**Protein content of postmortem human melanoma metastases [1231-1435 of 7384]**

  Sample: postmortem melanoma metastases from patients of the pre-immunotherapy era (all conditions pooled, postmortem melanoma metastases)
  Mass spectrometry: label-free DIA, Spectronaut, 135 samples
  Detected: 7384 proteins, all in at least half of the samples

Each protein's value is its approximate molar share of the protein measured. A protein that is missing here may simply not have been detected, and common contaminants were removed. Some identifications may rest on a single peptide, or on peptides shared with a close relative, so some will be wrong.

| gene name | protein | abundance (%) | detected in |
| --- | --- | --- | --- |
| AIFM1 | Apoptosis-inducing factor 1, mitochondrial | 0.013 | 135/135 |
| EIF3L | Eukaryotic translation initiation factor 3 subunit L | 0.013 | 135/135 |
| ANP32E | Acidic leucine-rich nuclear phosphoprotein 32 family member E | 0.013 | 135/135 |
| RBP4 | Retinol-binding protein 4 | 0.013 | 135/135 |
| RAB8A | Ras-related protein Rab-8A | 0.013 | 135/135 |
| CBX5 | Chromobox protein homolog 5 | 0.013 | 135/135 |
| IER3IP1 | Immediate early response 3-interacting protein 1 | 0.013 | 133/135 |
| MAP1A | Microtubule-associated protein 1A | 0.013 | 128/135 |
| FBH1 | F-box DNA helicase 1 | 0.013 | 135/135 |
| DPP7 | Dipeptidyl peptidase 2 | 0.013 | 135/135 |
| UQCRQ | Cytochrome b-c1 complex subunit 8 | 0.013 | 135/135 |
| TIMM13 | Mitochondrial import inner membrane translocase subunit Tim13 | 0.013 | 135/135 |
| SLC25A25 | Mitochondrial adenyl nucleotide antiporter SLC25A25 | 0.013 | 133/135 |
| RPA2 | Replication protein A 32 kDa subunit | 0.013 | 135/135 |
| ITPA | Inosine triphosphate pyrophosphatase | 0.012 | 135/135 |
| TXNDC12 | Thioredoxin domain-containing protein 12 | 0.012 | 135/135 |
| CTSK | Cathepsin K | 0.012 | 135/135 |
| FNIP2 | Folliculin-interacting protein 2 | 0.012 | 123/135 |
| TES | Testin | 0.012 | 135/135 |
| IPO5 | Importin-5 | 0.012 | 135/135 |
| BCL2L2 | Bcl-2-like protein 2 | 0.012 | 135/135 |
| MT-ATP8 | ATP synthase F(0) complex subunit 8 | 0.012 | 121/135 |
| GM2A | Ganglioside GM2 activator | 0.012 | 135/135 |
| NUP93 | Nuclear pore complex protein Nup93 | 0.012 | 135/135 |
| EFEMP1 | EGF-containing fibulin-like extracellular matrix protein 1 | 0.012 | 135/135 |
| IQGAP2 | Ras GTPase-activating-like protein IQGAP2 | 0.012 | 135/135 |
| SMC3 | Structural maintenance of chromosomes protein 3 | 0.012 | 135/135 |
| EIF3J | Eukaryotic translation initiation factor 3 subunit J | 0.012 | 135/135 |
| PSMC4 | 26S proteasome regulatory subunit 6B | 0.012 | 135/135 |
| CLIC5 | Chloride intracellular channel protein 5 | 0.012 | 135/135 |
| HSPA6 | Heat shock 70 kDa protein 6 | 0.012 | 132/135 |
| ANXA11 | Annexin A11 | 0.012 | 135/135 |
| KIF1B | Kinesin-like protein KIF1B | 0.012 | 135/135 |
| MAPRE3 | Microtubule-associated protein RP/EB family member 3 | 0.012 | 135/135 |
| TOR1AIP1 | Torsin-1A-interacting protein 1 | 0.012 | 135/135 |
| GOLM2 | Protein GOLM2 | 0.012 | 126/135 |
| ARL8B | ADP-ribosylation factor-like protein 8B | 0.012 | 135/135 |
| S100A8 | Protein S100-A8 | 0.012 | 135/135 |
| CSNK2B | Casein kinase II subunit beta | 0.012 | 135/135 |
| DNAJB1 | DnaJ homolog subfamily B member 1 | 0.012 | 135/135 |
| CTNNA1 | Catenin alpha-1 | 0.012 | 135/135 |
| NAXE | NAD(P)H-hydrate epimerase | 0.012 | 135/135 |
| IGF2BP2 | Insulin-like growth factor 2 mRNA-binding protein 2 | 0.012 | 129/135 |
| LRRK1 | Leucine-rich repeat serine/threonine-protein kinase 1 | 0.012 | 130/135 |
| HNRNPUL1 | Heterogeneous nuclear ribonucleoprotein U-like protein 1 | 0.012 | 135/135 |
| EIF3K | Eukaryotic translation initiation factor 3 subunit K | 0.012 | 135/135 |
| NLRP2 | NACHT, LRR and PYD domains-containing protein 2 | 0.012 | 112/135 |
| SAR1B | Small COPII coat GTPase SAR1B | 0.012 | 135/135 |
| FUNDC2 | FUN14 domain-containing protein 2 | 0.012 | 135/135 |
| PLG | Plasminogen | 0.012 | 135/135 |
| DNPH1 | 5-hydroxymethyl-dUMP N-hydrolase | 0.012 | 135/135 |
| SYT14P1/SYT14 | Putative synaptotagmin-14-like protein | 0.012 | 119/135 |
| CD33 | Myeloid cell surface antigen CD33 | 0.012 | 125/135 |
| CTNNB1 | Catenin beta-1 | 0.012 | 135/135 |
| RPIA | Ribose-5-phosphate isomerase | 0.012 | 135/135 |
| SNX12 | Sorting nexin-12 | 0.012 | 135/135 |
| FLOT1 | Flotillin-1 | 0.012 | 135/135 |
| KIF5B | Kinesin-1 heavy chain | 0.012 | 135/135 |
| SRXN1 | Sulfiredoxin-1 | 0.012 | 127/135 |
| TXNL1 | Thioredoxin-like protein 1 | 0.012 | 135/135 |
| DENR | Density-regulated protein | 0.012 | 135/135 |
| GPX4 | Phospholipid hydroperoxide glutathione peroxidase GPX4 | 0.012 | 135/135 |
| COLEC11 | Collectin-11 | 0.012 | 119/135 |
| PPA1 | Inorganic pyrophosphatase | 0.012 | 135/135 |
| SERPINF1 | Pigment epithelium-derived factor | 0.012 | 135/135 |
| ACAT1 | Acetyl-CoA acetyltransferase, mitochondrial | 0.012 | 135/135 |
| ACTR1A | Alpha-centractin | 0.012 | 135/135 |
| TMEM214 | Transmembrane protein 214 | 0.012 | 135/135 |
| DSTYK | Dual serine/threonine and tyrosine protein kinase | 0.012 | 96/135 |
| RIDA | 2-iminobutanoate/2-iminopropanoate deaminase | 0.012 | 135/135 |
| PFKP | ATP-dependent 6-phosphofructokinase, platelet type | 0.012 | 134/135 |
| SAA2 | Serum amyloid A-2 protein | 0.012 | 126/135 |
| PPP2R2A | Serine/threonine-protein phosphatase 2A 55 kDa regulatory subunit B alpha isoform | 0.012 | 135/135 |
| PSMD4 | 26S proteasome non-ATPase regulatory subunit 4 | 0.012 | 135/135 |
| ILK | Scaffold protein ILK | 0.012 | 135/135 |
| HDAC2 | Histone deacetylase 2 | 0.012 | 135/135 |
| NPLOC4 | Nuclear protein localization protein 4 homolog | 0.012 | 135/135 |
| EIF5B | Eukaryotic translation initiation factor 5B | 0.012 | 135/135 |
| P2RX7 | P2X purinoceptor 7 | 0.012 | 96/135 |
| CAST | Calpastatin | 0.012 | 135/135 |
| UFC1 | Ubiquitin-fold modifier-conjugating enzyme 1 | 0.012 | 135/135 |
| UGT2B15 | UDP-glucuronosyltransferase 2B15 | 0.012 | 135/135 |
| IARS2 | Isoleucine--tRNA ligase, mitochondrial | 0.012 | 135/135 |
| EIF4A3 | Eukaryotic initiation factor 4A-III | 0.012 | 135/135 |
| SF3B2 | Splicing factor 3B subunit 2 | 0.012 | 135/135 |
| EIF3E | Eukaryotic translation initiation factor 3 subunit E | 0.012 | 135/135 |
| MICOS10 | MICOS complex subunit MIC10 | 0.012 | 124/135 |
| FKBP5 | Peptidyl-prolyl cis-trans isomerase FKBP5 | 0.012 | 135/135 |
| GART | Trifunctional purine biosynthetic protein adenosine-3 | 0.012 | 135/135 |
| RBM34 | RNA-binding protein 34 | 0.012 | 133/135 |
| GPS1 | COP9 signalosome complex subunit 1 | 0.012 | 135/135 |
| PIR | Pirin | 0.012 | 129/135 |
| EHD4 | EH domain-containing protein 4 | 0.012 | 135/135 |
| TMT1A | Thiol S-methyltransferase TMT1A | 0.012 | 135/135 |
| AK5 | Adenylate kinase isoenzyme 5 | 0.012 | 134/135 |
| CZIB | CXXC motif containing zinc binding protein | 0.012 | 135/135 |
| EIF4G3 | Eukaryotic translation initiation factor 4 gamma 3 | 0.012 | 135/135 |
| CIRBP | Cold-inducible RNA-binding protein | 0.012 | 134/135 |
| GBE1 | 1,4-alpha-glucan-branching enzyme | 0.012 | 135/135 |
| PGLS | 6-phosphogluconolactonase | 0.012 | 135/135 |
| PFDN6 | Prefoldin subunit 6 | 0.012 | 135/135 |
| VAMP3 | Vesicle-associated membrane protein 3 | 0.012 | 135/135 |
| MAT2B | Methionine adenosyltransferase 2 subunit beta | 0.012 | 135/135 |
| CFHR1 | Complement factor H-related protein 1 | 0.012 | 135/135 |
| SNRPC | U1 small nuclear ribonucleoprotein C | 0.012 | 133/135 |
| TMEM167A | Protein kish-A | 0.012 | 135/135 |
| PDLIM5 | PDZ and LIM domain protein 5 | 0.012 | 135/135 |
| ATP6V0C | V-type proton ATPase 16 kDa proteolipid subunit c | 0.012 | 134/135 |
| RECQL | ATP-dependent DNA helicase Q1 | 0.012 | 135/135 |
| SEC11A | Signal peptidase complex catalytic subunit SEC11A | 0.012 | 135/135 |
| EIF4E | Eukaryotic translation initiation factor 4E | 0.012 | 135/135 |
| NDUFA8 | NADH dehydrogenase [ubiquinone] 1 alpha subcomplex subunit 8 | 0.012 | 135/135 |
| NUDT5 | ADP-sugar pyrophosphatase | 0.012 | 135/135 |
| ABHD10 | Palmitoyl-protein thioesterase ABHD10, mitochondrial | 0.012 | 135/135 |
| AK3 | GTP:AMP phosphotransferase AK3, mitochondrial | 0.012 | 135/135 |
| LAMC2 | Laminin subunit gamma-2 | 0.012 | 82/135 |
| CHPF | Chondroitin sulfate synthase 2 | 0.011 | 134/135 |
| PRAF2 | PRA1 family protein 2 | 0.011 | 135/135 |
| PDYN | Proenkephalin-B | 0.011 | 124/135 |
| CAPN1 | Calpain-1 catalytic subunit | 0.011 | 135/135 |
| CCAR2 | Cell cycle and apoptosis regulator protein 2 | 0.011 | 135/135 |
| MYO5C | Unconventional myosin-Vc | 0.011 | 123/135 |
| RSU1 | Ras suppressor protein 1 | 0.011 | 135/135 |
| HSBP1 | Heat shock factor-binding protein 1 | 0.011 | 135/135 |
| BASP1 | Brain acid soluble protein 1 | 0.011 | 135/135 |
| CHMP4A | Charged multivesicular body protein 4a | 0.011 | 135/135 |
| GTF2A2 | Transcription initiation factor IIA subunit 2 | 0.011 | 121/135 |
| NSFL1C | NSFL1 cofactor p47 | 0.011 | 135/135 |
| ATP1B1 | Sodium/potassium-transporting ATPase subunit beta-1 | 0.011 | 135/135 |
| S100A16 | Protein S100-A16 | 0.011 | 135/135 |
| EIF3F | Eukaryotic translation initiation factor 3 subunit F | 0.011 | 135/135 |
| TRAP1 | Heat shock protein 75 kDa, mitochondrial | 0.011 | 135/135 |
| LUC7L | Putative RNA-binding protein Luc7-like 1 | 0.011 | 135/135 |
| TM9SF3 | Transmembrane 9 superfamily member 3 | 0.011 | 135/135 |
| FLOT2 | Flotillin-2 | 0.011 | 135/135 |
| CTSG | Cathepsin G | 0.011 | 134/135 |
| SYNCRIP | Heterogeneous nuclear ribonucleoprotein Q | 0.011 | 135/135 |
| POLD4 | DNA polymerase delta subunit 4 | 0.011 | 68/135 |
| CTSC | Dipeptidyl peptidase 1 | 0.011 | 135/135 |
| RSL1D1 | Ribosomal L1 domain-containing protein 1 | 0.011 | 135/135 |
| GALK1 | Galactokinase | 0.011 | 135/135 |
| KARS1 | Lysine--tRNA ligase | 0.011 | 135/135 |
| RAD18 | E3 ubiquitin-protein ligase RAD18 | 0.011 | 94/135 |
| MAPK3 | Mitogen-activated protein kinase 3 | 0.011 | 135/135 |
| GLS | Glutaminase kidney isoform, mitochondrial | 0.011 | 135/135 |
| FEN1 | Flap endonuclease 1 | 0.011 | 135/135 |
| PYGL | Glycogen phosphorylase, liver form | 0.011 | 135/135 |
| COLGALT1 | Procollagen galactosyltransferase 1 | 0.011 | 135/135 |
| PLOD1 | Procollagen-lysine,2-oxoglutarate 5-dioxygenase 1 | 0.011 | 135/135 |
| PMPCB | Mitochondrial-processing peptidase subunit beta | 0.011 | 135/135 |
| RO60 | RNA-binding protein RO60 | 0.011 | 135/135 |
| ZYX | Zyxin | 0.011 | 135/135 |
| CTSA | Lysosomal protective protein | 0.011 | 135/135 |
| UBE2Z | Ubiquitin-conjugating enzyme E2 Z | 0.011 | 135/135 |
| ALDH6A1 | Methylmalonate-semialdehyde/malonate-semialdehyde dehydrogenase [acylating], mitochondrial | 0.011 | 135/135 |
| ESYT1 | Extended synaptotagmin-1 | 0.011 | 135/135 |
| LYPLA2 | Acyl-protein thioesterase 2 | 0.011 | 135/135 |
| DDB1 | DNA damage-binding protein 1 | 0.011 | 135/135 |
| PRELP | Prolargin | 0.011 | 135/135 |
| ATP6V0A1 | V-type proton ATPase 116 kDa subunit a 1 | 0.011 | 135/135 |
| LIMS1 | LIM and senescent cell antigen-like-containing domain protein 1 | 0.011 | 135/135 |
| UBA2 | SUMO-activating enzyme subunit 2 | 0.011 | 135/135 |
| DYNLL2 | Dynein light chain 2, cytoplasmic | 0.011 | 135/135 |
| DPP3 | Dipeptidyl peptidase 3 | 0.011 | 135/135 |
| PRPSAP2 | Phosphoribosyl pyrophosphate synthase-associated protein 2 | 0.011 | 135/135 |
| VCAN | Versican core protein | 0.011 | 134/135 |
| KTN1 | Kinectin | 0.011 | 135/135 |
| MLF2 | Myeloid leukemia factor 2 | 0.011 | 123/135 |
| S100A12 | Protein S100-A12 | 0.011 | 131/135 |
| CNPY3 | Protein canopy homolog 3 | 0.011 | 135/135 |
| DNASE2 | Deoxyribonuclease-2-alpha | 0.011 | 135/135 |
| HDGFL2 | Hepatoma-derived growth factor-related protein 2 | 0.011 | 135/135 |
| SLC4A1 | Band 3 anion transport protein | 0.011 | 135/135 |
| TWF1 | Twinfilin-1 | 0.011 | 135/135 |
| GRPEL1 | GrpE protein homolog 1, mitochondrial | 0.011 | 135/135 |
| NUDT21 | Cleavage and polyadenylation specificity factor subunit 5 | 0.011 | 135/135 |
| FMC1 | Protein FMC1 homolog | 0.011 | 135/135 |
| ARPC5L | Actin-related protein 2/3 complex subunit 5-like protein | 0.011 | 135/135 |
| RECQL5 | ATP-dependent DNA helicase Q5 | 0.011 | 133/135 |
| DPYSL4 | Dihydropyrimidinase-related protein 4 | 0.011 | 131/135 |
| PIGW | Glucosaminyl-phosphatidylinositol-acyltransferase PIGW | 0.011 | 118/135 |
| GPX8 | Probable glutathione peroxidase 8 | 0.011 | 127/135 |
| PSMB3 | Proteasome subunit beta type-3 | 0.011 | 135/135 |
| BICD2 | Protein bicaudal D homolog 2 | 0.011 | 133/135 |
| NDUFV1 | NADH dehydrogenase [ubiquinone] flavoprotein 1, mitochondrial | 0.011 | 135/135 |
| OSTC | Oligosaccharyltransferase complex subunit OSTC | 0.011 | 135/135 |
| NAGA | Alpha-N-acetylgalactosaminidase | 0.011 | 135/135 |
| CD9 | CD9 antigen | 0.011 | 135/135 |
| TAPT1 | Transmembrane anterior posterior transformation protein 1 homolog | 0.011 | 132/135 |
| CPPED1 | Serine/threonine-protein phosphatase CPPED1 | 0.011 | 135/135 |
| TMED4 | Transmembrane emp24 domain-containing protein 4 | 0.011 | 135/135 |
| GMPS | GMP synthase [glutamine-hydrolyzing] | 0.011 | 135/135 |
| GPD1L | Glycerol-3-phosphate dehydrogenase 1-like protein | 0.011 | 135/135 |
| SSRP1 | FACT complex subunit SSRP1 | 0.011 | 135/135 |
| PRCP | Lysosomal Pro-X carboxypeptidase | 0.011 | 135/135 |
| PDAP1 | 28 kDa heat- and acid-stable phosphoprotein | 0.011 | 135/135 |
| HNRNPDL | Heterogeneous nuclear ribonucleoprotein D-like | 0.011 | 135/135 |
| ARPC1A | Actin-related protein 2/3 complex subunit 1A | 0.011 | 135/135 |
| STAT1 | Signal transducer and activator of transcription 1-alpha/beta | 0.011 | 135/135 |
| PPP1CC | Serine/threonine-protein phosphatase PP1-gamma catalytic subunit | 0.011 | 135/135 |
| SPARC | SPARC | 0.011 | 135/135 |
| PSMD9 | 26S proteasome non-ATPase regulatory subunit 9 | 0.011 | 135/135 |
| HPRT1 | Hypoxanthine-guanine phosphoribosyltransferase | 0.011 | 135/135 |
| COPZ2 | Coatomer subunit zeta-2 | 0.011 | 126/135 |
| QPRT | Nicotinate-nucleotide pyrophosphorylase [carboxylating] | 0.011 | 133/135 |